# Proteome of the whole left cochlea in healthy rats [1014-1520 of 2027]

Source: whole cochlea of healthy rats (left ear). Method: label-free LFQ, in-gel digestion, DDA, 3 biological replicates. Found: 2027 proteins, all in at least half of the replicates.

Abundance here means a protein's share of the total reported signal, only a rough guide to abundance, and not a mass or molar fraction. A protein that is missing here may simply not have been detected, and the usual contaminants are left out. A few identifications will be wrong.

| symbol | abundance (ppm) | detected in |
| --- | --- | --- |
| Arhgap1 | 39 | 3/3 |
| Fn3krp | 39 | 3/3 |
| Atl3 | 39 | 3/3 |
| Ilk | 38 | 3/3 |
| Omd | 38 | 3/3 |
| Gart | 38 | 3/3 |
| ENSRNOG00000071026 | 38 | 3/3 |
| Rpl15 | 38 | 3/3 |
| Tgm2 | 38 | 3/3 |
| Hsdl2 | 38 | 3/3 |
| Coq9 | 38 | 3/3 |
| Crat | 37 | 3/3 |
| Psmc4 | 37 | 3/3 |
| Dhtkd1 | 37 | 3/3 |
| Cpn2 | 37 | 3/3 |
| Sar1b | 37 | 3/3 |
| Hdhd2 | 37 | 2/3 |
| Pmpca | 37 | 3/3 |
| Tmed10 | 37 | 2/3 |
| Stx12 | 37 | 3/3 |
| Ipo5 | 37 | 3/3 |
| Adam10 | 37 | 3/3 |
| Ermp1 | 37 | 3/3 |
| Nudt5 | 37 | 3/3 |
| Aimp2 | 37 | 3/3 |
| Emilin1 | 37 | 3/3 |
| Urod | 37 | 3/3 |
| Psmd14 | 36 | 3/3 |
| Plpbp | 36 | 2/3 |
| Tom1l2 | 36 | 3/3 |
| Flot2 | 36 | 3/3 |
| Tmem43 | 36 | 3/3 |
| Pitrm1 | 36 | 3/3 |
| Rab3a | 36 | 3/3 |
| Mccc1 | 36 | 3/3 |
| Pls1 | 36 | 3/3 |
| Rpl12 | 35 | 2/3 |
| RT1.A(u) | 35 | 3/3 |
| Cmas | 35 | 3/3 |
| Nptn | 35 | 3/3 |
| Rbbp4 | 35 | 3/3 |
| Efhd2 | 35 | 3/3 |
| Nt5c2 | 35 | 3/3 |
| Cox5b | 35 | 2/3 |
| Myh10 | 35 | 3/3 |
| Mfge8 | 35 | 3/3 |
| Adk | 34 | 3/3 |
| Apmap | 34 | 3/3 |
| Sqor | 34 | 3/3 |
| Dbt | 34 | 3/3 |
| Agrn | 34 | 3/3 |
| Psmd5 | 34 | 3/3 |
| Alg2 | 34 | 3/3 |
| Crk | 34 | 3/3 |
| Sparcl1 | 34 | 3/3 |
| Col6a6 | 34 | 3/3 |
| Inpp1 | 34 | 3/3 |
| Ethe1_predicted | 34 | 2/3 |
| Dnajc5 | 34 | 2/3 |
| Col11a1 | 33 | 3/3 |
| Nfasc | 33 | 3/3 |
| Folh1 | 33 | 3/3 |
| Stt3a | 33 | 2/3 |
| Nomo1 | 33 | 3/3 |
| Pak2/Pak3 | 33 | 3/3 |
| Mpp1 | 32 | 3/3 |
| Xpnpep1 | 32 | 3/3 |
| Hnrnpa3 | 32 | 3/3 |
| Glrx3 | 32 | 3/3 |
| Abhd11 | 32 | 3/3 |
| Nars1 | 32 | 3/3 |
| Entpd2 | 32 | 3/3 |
| Ide | 32 | 3/3 |
| Slc4a4 | 32 | 3/3 |
| Iah1 | 32 | 3/3 |
| Cox6c2 | 32 | 3/3 |
| Nono | 32 | 3/3 |
| Cenpv | 32 | 3/3 |
| Clec11a | 32 | 3/3 |
| Ptges2 | 31 | 3/3 |
| Ap1g1 | 31 | 3/3 |
| Gjb2 | 31 | 2/3 |
| Cox6b1 | 31 | 3/3 |
| M6pr | 31 | 3/3 |
| Bcap31 | 31 | 3/3 |
| Xpo1 | 31 | 3/3 |
| Nme3 | 31 | 3/3 |
| Eif3l | 31 | 3/3 |
| Mt-nd5 | 31 | 3/3 |
| Syn2 | 31 | 3/3 |
| Nipsnap1 | 31 | 2/3 |
| Epb42 | 30 | 3/3 |
| Hacd3 | 30 | 3/3 |
| Ambp | 30 | 3/3 |
| Ptgr2 | 30 | 3/3 |
| Get3 | 30 | 3/3 |
| Atp6v0a1 | 30 | 3/3 |
| Parva | 30 | 3/3 |
| Snca | 30 | 2/3 |
| Sh3glb2 | 30 | 3/3 |
| Fahd1 | 30 | 2/3 |
| Itih5 | 29 | 3/3 |
| Hepacam | 29 | 3/3 |
| Gls | 29 | 3/3 |
| Pgp | 29 | 3/3 |
| Rab8a | 29 | 3/3 |
| Arf5 | 29 | 2/3 |
| Myoz1 | 29 | 3/3 |
| Mcpt1 | 29 | 3/3 |
| Ncl | 29 | 3/3 |
| Ttll12 | 29 | 3/3 |
| C5 | 29 | 3/3 |
| Stat5b | 29 | 3/3 |
| Timm50 | 29 | 3/3 |
| Trim72 | 29 | 3/3 |
| Prrc1 | 29 | 3/3 |
| Sirpa | 28 | 3/3 |
| Sh3bgrl1 | 28 | 2/3 |
| Eif2s1 | 28 | 2/3 |
| Map6 | 28 | 3/3 |
| Prep | 28 | 3/3 |
| Galk1 | 28 | 3/3 |
| Ass1 | 28 | 3/3 |
| Rps9 | 28 | 2/3 |
| Ncstn | 28 | 3/3 |
| Rplp1 | 28 | 3/3 |
| Pals2 | 28 | 3/3 |
| Copg1 | 28 | 3/3 |
| Cnn3 | 28 | 2/3 |
| Enpp3 | 27 | 2/3 |
| Dmd | 27 | 3/3 |
| Eml2 | 27 | 3/3 |
| Hsd17b12 | 27 | 2/3 |
| Uap1l1 | 27 | 3/3 |
| Rpl23 | 27 | 2/3 |
| Prpsap2 | 27 | 3/3 |
| Itgb3 | 27 | 3/3 |
| Prkra | 26 | 3/3 |
| Psmc1 | 26 | 3/3 |
| Serpind1 | 26 | 3/3 |
| Epcam | 26 | 3/3 |
| Hebp1 | 26 | 3/3 |
| Dpysl4 | 26 | 3/3 |
| Otog | 26 | 3/3 |
| Hnrph3_predicted | 26 | 3/3 |
| Eif3i | 26 | 3/3 |
| Ryr1 | 26 | 3/3 |
| Aip | 25 | 3/3 |
| Ank2 | 25 | 3/3 |
| Gpd1l1 | 25 | 2/3 |
| Bpnt1 | 25 | 3/3 |
| Ndufa2 | 25 | 2/3 |
| Crym | 25 | 3/3 |
| Psmc3 | 25 | 3/3 |
| Nagk | 25 | 3/3 |
| Eif4h | 25 | 3/3 |
| Rbbp7 | 25 | 3/3 |
| Psmb10 | 25 | 3/3 |
| Pmm2 | 25 | 2/3 |
| Arpc3 | 25 | 2/3 |
| Dnm2 | 25 | 3/3 |
| Ube2k | 25 | 2/3 |
| Snrpa1 | 25 | 2/3 |
| Psmb7 | 25 | 3/3 |
| Mcee | 25 | 2/3 |
| Psmd12 | 25 | 3/3 |
| Lrpap1 | 25 | 3/3 |
| Ucp1 | 25 | 2/3 |
| A2m | 25 | 3/3 |
| Vps26b | 25 | 3/3 |
| Enpp6 | 25 | 3/3 |
| Bphl | 25 | 3/3 |
| Psmd11 | 25 | 3/3 |
| Oplah | 25 | 3/3 |
| Fdps | 24 | 3/3 |
| Erap1 | 24 | 3/3 |
| Tpd52l2 | 24 | 3/3 |
| Snrpd3 | 24 | 2/3 |
| Mapre2 | 24 | 2/3 |
| Vsnl1 | 24 | 2/3 |
| Cfl2 | 24 | 2/3 |
| Prkca | 24 | 3/3 |
| Czib | 24 | 2/3 |
| Serpinb9 | 24 | 3/3 |
| Itpr3 | 24 | 3/3 |
| Cad | 24 | 3/3 |
| Uqcrq | 24 | 3/3 |
| Myom3 | 24 | 3/3 |
| Coro1b | 24 | 3/3 |
| Aimp1 | 24 | 2/3 |
| Dtd1 | 24 | 3/3 |
| Atp5mk | 24 | 2/3 |
| Nhlrc2 | 23 | 3/3 |
| Fbl | 23 | 3/3 |
| Apex1 | 23 | 3/3 |
| C8h11orf54 | 23 | 3/3 |
| Ada | 23 | 3/3 |
| Pbdc1 | 23 | 3/3 |
| Dguok | 23 | 3/3 |
| Adsl | 23 | 3/3 |
| Sccpdh | 23 | 3/3 |
| Sec23ip | 23 | 3/3 |
| Ppid | 23 | 3/3 |
| Rars1 | 23 | 3/3 |
| Tollip | 23 | 3/3 |
| Rer1 | 23 | 2/3 |
| Eif3m | 22 | 3/3 |
| Rbp1 | 22 | 2/3 |
| Dhrs7 | 22 | 2/3 |
| Tpd52 | 22 | 3/3 |
| Cul3 | 22 | 3/3 |
| Twf2 | 22 | 2/3 |
| Anxa7 | 22 | 2/3 |
| Atp6v1h | 22 | 3/3 |
| Plin3 | 22 | 3/3 |
| AABR07058124.2 | 22 | 3/3 |
| Nme1 | 22 | 3/3 |
| Kyat1 | 22 | 3/3 |
| Gstk1 | 22 | 2/3 |
| Ube2v2 | 22 | 2/3 |
| Fbln1 | 22 | 3/3 |
| Rpl18a | 22 | 3/3 |
| Rpl5 | 22 | 3/3 |
| Slc16a1 | 22 | 3/3 |
| Vps29 | 22 | 2/3 |
| Spp1 | 22 | 3/3 |
| Acp1 | 22 | 2/3 |
| Omg | 22 | 3/3 |
| Agt | 22 | 3/3 |
| Vamp3 | 21 | 3/3 |
| Myadm | 21 | 3/3 |
| Ndufb5 | 21 | 2/3 |
| Wars1 | 21 | 3/3 |
| Cd36 | 21 | 3/3 |
| Eea1 | 21 | 3/3 |
| Itga7 | 21 | 2/3 |
| Ralb | 21 | 2/3 |
| Eppk1 | 21 | 3/3 |
| Atp5mc3 | 21 | 3/3 |
| Pfn2 | 21 | 2/3 |
| Psmd3 | 21 | 3/3 |
| Ndufb8_predicted | 21 | 2/3 |
| Myot | 21 | 3/3 |
| Cpne3 | 21 | 3/3 |
| ENSRNOG00000067894 | 21 | 3/3 |
| Pdhx | 21 | 3/3 |
| Ero1a | 21 | 3/3 |
| Ciapin1 | 21 | 2/3 |
| Rps6 | 21 | 2/3 |
| Cmbl | 21 | 3/3 |
| Gcdh | 21 | 3/3 |
| Rpl35 | 21 | 3/3 |
| Lama1 | 21 | 2/3 |
| Aldh16a1 | 21 | 3/3 |
| Col4a2 | 21 | 3/3 |
| Isoc2 | 21 | 3/3 |
| Paics | 21 | 3/3 |
| Tspo | 21 | 3/3 |
| Slc25a1 | 20 | 2/3 |
| Tsnax | 20 | 3/3 |
| Bckdhb | 20 | 3/3 |
| Tnr | 20 | 3/3 |
| Fkbp10 | 20 | 3/3 |
| Ephx2 | 20 | 3/3 |
| Art3 | 20 | 3/3 |
| rCG_46917 | 20 | 3/3 |
| Vwa1 | 20 | 3/3 |
| Ncdn | 20 | 3/3 |
| Grb2 | 20 | 3/3 |
| Gfus | 20 | 3/3 |
| Eif4a3 | 20 | 3/3 |
| Ctnnd1 | 20 | 3/3 |
| F12 | 20 | 3/3 |
| Rock2 | 20 | 3/3 |
| Sec61b | 20 | 3/3 |
| Myh14 | 20 | 3/3 |
| Epb41l3 | 20 | 3/3 |
| Clta | 19 | 3/3 |
| B2m | 19 | 2/3 |
| S100a6 | 19 | 3/3 |
| Ppp1cb | 19 | 3/3 |
| Ssr4 | 19 | 2/3 |
| Tnnc2 | 19 | 2/3 |
| Slc12a5 | 19 | 3/3 |
| Synj1 | 19 | 3/3 |
| Commd9 | 19 | 2/3 |
| Tfrc | 19 | 3/3 |
| Prkacb | 19 | 3/3 |
| Rps19 | 19 | 2/3 |
| Nt5e | 19 | 3/3 |
| Samm50 | 19 | 3/3 |
| Ctbp1 | 19 | 3/3 |
| Rpl19 | 19 | 3/3 |
| Atp6v1d | 19 | 2/3 |
| Hnrnpul2 | 19 | 3/3 |
| Enah | 19 | 3/3 |
| Eif3f | 19 | 3/3 |
| Mat2b | 19 | 3/3 |
| Rpl11 | 19 | 2/3 |
| Akr1b8 | 19 | 3/3 |
| Cpamd8 | 19 | 3/3 |
| Acsl6 | 19 | 3/3 |
| Entpd1 | 19 | 3/3 |
| S100a11 | 18 | 3/3 |
| Sephs1 | 18 | 3/3 |
| Appl1 | 18 | 3/3 |
| Cops5 | 18 | 3/3 |
| Farsb | 18 | 3/3 |
| Cops4 | 18 | 3/3 |
| Rplp0 | 18 | 3/3 |
| Septin5 | 18 | 3/3 |
| Serpina3m | 18 | 3/3 |
| Cntfr | 18 | 3/3 |
| Itga1 | 18 | 2/3 |
| Rcc1 | 18 | 3/3 |
| Stmn1 | 18 | 2/3 |
| Serpinb1a | 18 | 3/3 |
| Hmbs | 18 | 3/3 |
| Atxn10 | 18 | 3/3 |
| Plxnb2 | 18 | 2/3 |
| Hdhd3 | 18 | 3/3 |
| rCG_53953 | 17 | 3/3 |
| Crmp1 | 17 | 2/3 |
| P4ha1 | 17 | 3/3 |
| Cpt1a | 17 | 3/3 |
| Rtn2 | 17 | 3/3 |
| Ptrh2 | 17 | 3/3 |
| Rarres1 | 17 | 3/3 |
| LOC681544 | 17 | 3/3 |
| Sec24d | 17 | 3/3 |
| Pcyox1l | 17 | 3/3 |
| Tkfc | 17 | 3/3 |
| Serpine2 | 17 | 3/3 |
| Nmral1 | 17 | 3/3 |
| rCG_55958 | 17 | 3/3 |
| Hnrnpul1 | 17 | 2/3 |
| Srm | 17 | 2/3 |
| Pecr | 17 | 3/3 |
| Cdipt | 17 | 3/3 |
| Gpc6 | 17 | 3/3 |
| Pdlim7 | 17 | 2/3 |
| Lrrc15 | 17 | 3/3 |
| Ndufa6 | 17 | 2/3 |
| Mt-co1 | 17 | 3/3 |
| Stoml2 | 16 | 3/3 |
| Txnrd1 | 16 | 3/3 |
| Plxdc2 | 16 | 3/3 |
| CNTF | 16 | 2/3 |
| Arl6ip5 | 16 | 2/3 |
| Psmc5 | 16 | 3/3 |
| Macf1 | 16 | 3/3 |
| Napb | 16 | 2/3 |
| Usp7 | 16 | 3/3 |
| Sult1a1 | 16 | 3/3 |
| Bcat1 | 16 | 2/3 |
| Ro60 | 16 | 3/3 |
| Vwa5a | 16 | 3/3 |
| Sgcd | 16 | 3/3 |
| Ndufc2 | 16 | 2/3 |
| Epb41 | 16 | 3/3 |
| Pus7_predicted | 16 | 3/3 |
| Slc12a6 | 16 | 3/3 |
| Gbe1 | 16 | 3/3 |
| Arsl | 16 | 3/3 |
| Gna13 | 16 | 2/3 |
| Coasy | 16 | 3/3 |
| Slc7a5 | 16 | 3/3 |
| Sae1 | 16 | 3/3 |
| Epm2aip1 | 16 | 3/3 |
| Gmppb | 16 | 3/3 |
| Aif1l | 16 | 3/3 |
| Vps45 | 16 | 3/3 |
| Serpina4 | 16 | 3/3 |
| Tor1aip1 | 16 | 3/3 |
| Apcs | 15 | 2/3 |
| Chp1 | 15 | 3/3 |
| Slc25a10 | 15 | 3/3 |
| Ndufa11 | 15 | 3/3 |
| Psmc2 | 15 | 3/3 |
| Mmut | 15 | 3/3 |
| Mrc1 | 15 | 3/3 |
| Dusp15 | 15 | 2/3 |
| Nqo2 | 15 | 2/3 |
| Rpl28 | 15 | 3/3 |
| Aldh18a1 | 15 | 3/3 |
| Gpc1 | 15 | 2/3 |
| Guk1 | 15 | 2/3 |
| Scfd1 | 15 | 3/3 |
| Cars1 | 15 | 2/3 |
| Csnk2a1 | 15 | 3/3 |
| Osgep | 15 | 3/3 |
| Brox | 15 | 3/3 |
| Vasn | 15 | 2/3 |
| Psmd8 | 15 | 3/3 |
| Sorbs2 | 15 | 3/3 |
| Rida | 15 | 2/3 |
| Ppp1r7 | 15 | 3/3 |
| C8a | 15 | 3/3 |
| Sost | 15 | 2/3 |
| Gclm | 15 | 2/3 |
| Slco1a4 | 15 | 3/3 |
| Sms | 15 | 3/3 |
| Hars1 | 15 | 3/3 |
| Ykt6 | 15 | 2/3 |
| Pacsin1 | 15 | 3/3 |
| Cygb | 15 | 3/3 |
| RGD1562046_predicted | 15 | 3/3 |
| Atp2b2 | 14 | 3/3 |
| Cops8 | 14 | 2/3 |
| Sec23b | 14 | 3/3 |
| Matr3 | 14 | 3/3 |
| Gss | 14 | 3/3 |
| Rad23a | 14 | 3/3 |
| Ap2m1 | 14 | 3/3 |
| Ociad1 | 14 | 2/3 |
| Gpm6b | 14 | 2/3 |
| Fam234a | 14 | 2/3 |
| Stom | 14 | 3/3 |
| Gmpr | 14 | 3/3 |
| Npepl1 | 14 | 3/3 |
| Trip10 | 14 | 2/3 |
| GLG1 | 14 | 3/3 |
| Usp14 | 14 | 3/3 |
| Uba2 | 14 | 2/3 |
| Coro1c | 14 | 3/3 |
| Scly | 14 | 3/3 |
| Pycard | 14 | 3/3 |
| Chat | 14 | 3/3 |
| Mob1a | 14 | 3/3 |
| Farsa | 14 | 3/3 |
| Slc25a20 | 14 | 2/3 |
| Gaa | 14 | 3/3 |
| Smyd1 | 14 | 3/3 |
| Pir | 14 | 2/3 |
| Tmx2 | 14 | 3/3 |
| Rps6ka1 | 14 | 2/3 |
| Lmnb2 | 14 | 2/3 |
| Nudc | 14 | 3/3 |
| Uso1 | 14 | 3/3 |
| Fmo1 | 13 | 3/3 |
| Rpl3 | 13 | 2/3 |
| rCG_57943 | 13 | 3/3 |
| Col2a1 | 13 | 2/3 |
| Ace | 13 | 3/3 |
| Lrrc57 | 13 | 2/3 |
| Adprh | 13 | 3/3 |
| Fkbp4 | 13 | 3/3 |
| RPL27 | 13 | 2/3 |
| Pdxp | 13 | 3/3 |
| Yars1 | 13 | 3/3 |
| Pdgfrb | 13 | 3/3 |
| Skic8 | 13 | 3/3 |
| Lgi3_predicted | 13 | 3/3 |
| Hm13 | 13 | 3/3 |
| RGD1309307_predicted | 13 | 3/3 |
| Nherf1 | 13 | 3/3 |
| Cpt1b | 13 | 3/3 |
| Kif5c | 13 | 3/3 |
| Tm9sf4 | 13 | 2/3 |
| Ap1m1 | 13 | 3/3 |
| Scamp1 | 13 | 2/3 |
| Eif3e | 13 | 3/3 |
| Map1a | 13 | 3/3 |
| Glb1 | 13 | 2/3 |
| Stat1 | 13 | 3/3 |
| Tmed2 | 13 | 2/3 |
| GW7_05655 | 13 | 3/3 |
| Otoa | 13 | 3/3 |
| Acox1 | 13 | 3/3 |
| Stx7 | 13 | 3/3 |
| Cthrc1 | 12 | 2/3 |
| Snap91 | 12 | 2/3 |
| Gfm1 | 12 | 3/3 |
| Mlec | 12 | 2/3 |
| Grhpr | 12 | 2/3 |
| Impdh2 | 12 | 3/3 |
| Hspa12b | 12 | 2/3 |
| Kcnj10 | 12 | 3/3 |
| Mylk | 12 | 3/3 |
| Prmt1 | 12 | 2/3 |
| Slc25a22 | 12 | 2/3 |
| Dbnl | 12 | 2/3 |
| Abi3bp | 12 | 2/3 |
| Klhl41 | 12 | 3/3 |
| Cr1l | 12 | 3/3 |
| Fubp1 | 12 | 2/3 |
| Ssb | 12 | 3/3 |
| Sec14l2 | 12 | 3/3 |
| Suox | 12 | 3/3 |
| Cadm1 | 12 | 2/3 |
| Serpina10 | 12 | 3/3 |
| Cntnap1 | 12 | 2/3 |
| Cfb | 12 | 3/3 |
| Ccdc90b | 12 | 2/3 |
| Mri1 | 11 | 3/3 |
| Ndufa7 | 11 | 3/3 |
| LOC499022 | 11 | 2/3 |
| Calu | 11 | 2/3 |
| Nsdhl | 11 | 2/3 |
| Map2k1 | 11 | 3/3 |
| Mtarc2 | 11 | 2/3 |
| Rras2 | 11 | 3/3 |
| Sypl2 | 11 | 3/3 |
| Sec24b | 11 | 3/3 |
| Sntb2 | 11 | 3/3 |
| Csk | 11 | 3/3 |
| Rpl23a | 11 | 2/3 |